ERICH4 Glutamate-rich protein 4, Homo sapiens

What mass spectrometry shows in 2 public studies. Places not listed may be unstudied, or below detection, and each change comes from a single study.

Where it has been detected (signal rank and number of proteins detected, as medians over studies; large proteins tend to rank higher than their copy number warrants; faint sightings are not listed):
- jejunal mucosa  rank 1700 of 6400 (1 study)
- jejunal enterocytes  rank 2000 of 6200 (1 study)
- colon organoids  rank 2800 of 6800 (1 study)

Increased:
- human jejunal enteroids derived from adult stem cells | basal-out suspension culture vs Matrigel culture, both in differentiation medium for 6 days | quantified only in Basal-out enteroids (n=4)
- human jejunal enteroids derived from adult stem cells | apical-out suspension culture vs Matrigel culture, both in differentiation medium for 6 days | quantified only in Apical-out enteroids (n=4)